== TG 58:10 ==

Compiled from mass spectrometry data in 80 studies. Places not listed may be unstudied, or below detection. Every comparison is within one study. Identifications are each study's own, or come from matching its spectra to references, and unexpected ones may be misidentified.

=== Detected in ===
- blood plasma (Homo sapiens): 15 studies
- blood serum (Homo sapiens): 6 studies
- blood plasma (Mus musculus): 6 studies
- liver (Mus musculus): 6 studies
- blood plasma (Rattus norvegicus): 4 studies
- retina (Mus musculus): 3 studies
- sciatic nerve (Mus musculus): 3 studies
- feces (Homo sapiens): 2 studies
- heart (Mus musculus): 2 studies
- kidney (Mus musculus): 2 studies
- skeletal muscle (Mus musculus): 2 studies
- cerebral cortex (Mus musculus): 2 studies
- lung airways (Mus musculus): 2 studies
- liver (Rattus norvegicus): 2 studies
- duodenum (Canis lupus familiaris): 1 study
- ileum (Canis lupus familiaris): 1 study
- adipocytes (Homo sapiens): 1 study
- Huh7 cells (Homo sapiens): 1 study
- Huh-7 Lok cells (Homo sapiens): 1 study
- GSC 8-11 cells (Homo sapiens): 1 study
- pancreatic cyst fluid (Homo sapiens): 1 study
- skeletal muscle (Homo sapiens): 1 study
- muscle (Homo sapiens): 1 study
- K562 cells (Homo sapiens): 1 study
- BT-549 cells (Homo sapiens): 1 study
- breast milk (Homo sapiens): 1 study
- subcutaneous adipose tissue (Homo sapiens): 1 study
- visceral adipose tissue (Homo sapiens): 1 study
- liver (Homo sapiens): 1 study
- prostate (Homo sapiens): 1 study
- hepatocytes (Homo sapiens): 1 study
- brain organoids (Homo sapiens): 1 study
- thyroid (Homo sapiens): 1 study
- hippocampus (Homo sapiens): 1 study
- Hep3B cells (Homo sapiens): 1 study
- HT-1080 cells (Homo sapiens): 1 study
- juvenile whole animal (Metacarcinus magister): 1 study
- proximal small intestine (Mus musculus): 1 study
- distal small intestine (Mus musculus): 1 study
- dorsal root ganglion (Mus musculus): 1 study
- macrophages (Mus musculus): 1 study
- epididymal adipose tissue (Mus musculus): 1 study
- cecum (Mus musculus): 1 study
- cecum (Mus musculus with Bacteroides thetaiotaomicron): 1 study
- blood serum (Mus musculus): 1 study
- heart ventricle (Mus musculus): 1 study
- MC38 tumor (Mus musculus): 1 study
- visceral adipose tissue (Mus musculus): 1 study
- supraspinatus muscle (Rattus norvegicus): 1 study
- distal colon (Rattus norvegicus): 1 study
- blood serum (Rattus norvegicus): 1 study
- hippocampus (Rattus norvegicus): 1 study
- gastrocnemius muscle (Rattus norvegicus): 1 study
- heart (Rattus norvegicus): 1 study
- kidney (Rattus norvegicus): 1 study
- lung (Rattus norvegicus): 1 study
- feces (microbial community with Homo sapiens): 1 study

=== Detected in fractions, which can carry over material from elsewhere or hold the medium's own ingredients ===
- skeletal muscle, mitochondria (Homo sapiens): 1 study
- blood plasma, lipoprotein fractions (Mus musculus): 1 study
- kidney cortex, mitochondria (Rattus norvegicus): 1 study

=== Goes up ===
- db/db diabetic vs db/m control — blood plasma of mice — 2.1× (n=5)
- high-fat diet vs control diet, at 16 weeks — blood plasma of male C57BL/6 mice — 3.3× (n=10)
- high-fat diet vs control diet, at 24 weeks — blood plasma of male C57BL/6 mice — 2.5× (n=8)
- high-fat diet vs low-fat control diet, before meal — blood plasma of rats fed a high-fat diet vs blood plasma of rats fed a low-fat control diet — 1.7× (n=10)
- streptozotocin-induced diabetes (16 weeks) vs non-diabetic vehicle — blood plasma of adult male FVB/NJ mice — 4.2× (n=6)
- repeated closed-head impacts vs sham, 4 h after — serum of adult male and female Sprague-Dawley rats — 1.9× (n=11)
- fasted vs fed in TgL mice after tamoxifen — serum of adult mice — 1.9× (n=4)
- PTEN, TP53, CDKN2A and CDKN2B knockout vs wild type, both 1 month old — human iPSC-derived brain organoids — 2.3× (n=5)
- PTEN and TP53 knockout vs wild type, both 4 months old — human iPSC-derived brain organoids — 4.1× (n=5)
- PTEN, TP53, CDKN2A and CDKN2B knockout vs wild type, both 4 months old — human iPSC-derived brain organoids — 4.7× (n=5)
- eleostearic acid (25 µM, 8 h) vs vehicle, both with non-targeting siRNA — human BT-549 breast cancer cells — 12× (n=3)
- eleostearic acid (25 µM, 8 h) vs vehicle, both with ACSL1 siRNA — human BT-549 breast cancer cells — 11× (n=3)
- fish oil vs control — colon of rats — 15× (n=3)
- fish oil vs no fish oil, both with AOM — colon of rats — 13× (n=3)
- fish oil vs no fish oil, without tumor — distal colon of rats — 11× (n=3)
- fish oil vs no fish oil, with tumor — distal colon of rats — 9.4× (n=3)
- high-fat diet vs control diet, at 16 weeks — dorsal root ganglia of male C57BL/6 mice — 3.6× (n=10)
- high-fat diet vs control diet, at 24 weeks — dorsal root ganglia of male C57BL/6 mice — 5× (n=10)
- maternal high-fat diet vs maternal control diet, offspring on control diet — liver of adult male C57BL/6 mice — 8.8× (n=5)
- naphthalene (24 h) vs control — microdissected lung conducting airways of female mice — 2.2× (n=6)
- db/db diabetic vs db/m control — sciatic nerve of mice — 2.3× (n=10)
- obese vs lean, subcutaneous depot — subcutaneous white adipose tissue pools from humans — 3.5× (n=3)
- 10 days after rotator cuff tear vs before tear — left supraspinatus muscle of rats — 5.6× (n=5)
- 30 days after rotator cuff tear vs before tear — left supraspinatus muscle of rats — 5.7× (n=5)
- 60 days after rotator cuff tear vs before tear — left supraspinatus muscle of rats — 11× (n=5)

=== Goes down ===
- dnPI3K transgene (homozygous) vs non-transgenic, females — atria of approximately 20-week-old female FVB/N mice — 1.9× (n=10)
- dnPI3K transgene (heterozygous) vs non-transgenic, females — atria of approximately 20-week-old female FVB/N mice — 1.9× (n=10)
- diet reversal to 10% fat vs continued high-fat diet, at 24 weeks — blood plasma of male C57BL/6 mice — 1.6× (n=8)
- high-fat diet with placebo vs chow diet — plasma of 129S1/SvImJ mice from Jackson Laboratory — 2.5× (n=4)
- high-fat diet with placebo vs chow diet — plasma of 129S6/SvEvTac mice from Taconic Farms — 3.3× (n=4)
- lauric acid-rich diet vs normal chow, both with vehicle — plasma of female mice with experimental autoimmune encephalomyelitis — 150× (n=9)
- after meal vs before meal, control low-fat diet — blood plasma of rats fed a low-fat control diet — 1.6× (n=10)
- after meal vs before meal, high-fat diet — blood plasma of rats fed a high-fat diet — 3× (n=10)
- alkylglycerol diet vs standard chow, in dilated cardiomyopathy — blood plasma of 26-week-old female mice — 2.2× (n=7)
- alkylglycerol diet vs standard chow, in non-transgenic mice — blood plasma of 26-week-old female mice — 3× (n=11)
- alkylglycerol diet vs standard chow, in dilated cardiomyopathy — blood plasma of 26-week-old male mice — 2.2× (n=8)
- diet reversal to 10% fat vs continued high-fat diet, at 24 weeks — dorsal root ganglia of male C57BL/6 mice — 4.9× (n=10)
- diet reversal to 10% fat vs continued high-fat diet, both with streptozotocin, at 24 weeks — dorsal root ganglia of male C57BL/6 mice — 3.5× (n=10)
- age 24 months vs birth — feces of infants and young children — 40× (n=40)
- dilated cardiomyopathy vs non-transgenic, both on standard chow — ventricles of 26-week-old female mice — 2.9× (n=8)
- alkylglycerol diet vs standard chow, in non-transgenic mice — ventricles of 26-week-old female mice — 1.8× (n=11)
- dilated cardiomyopathy vs non-transgenic, both on standard chow — ventricles of 26-week-old male mice — 3.7× (n=7)
- neonatal bisphenol A vs vehicle, measured at 70 days — liver of 70-day-old male Sprague Dawley rats — 2.2× (n=5)
- macrophage Hif1a knockout vs wild type, maternal high-fat diet and control diet for offspring — liver of adult male C57BL/6 mice — 17× (n=5)
- house dust mite sensitization vs saline, filtered air — microdissected lung airways of adult male BALB/c mice — 1.9× (n=8)
- dnPI3K transgene (homozygous) vs non-transgenic, females — ventricles of approximately 20-week-old female FVB/N mice — 2.4× (n=11)
- high fat diet vs control diet — visceral adipose tissue of C57BL/6 mice bearing MC38 tumors — 5.2× (n=5)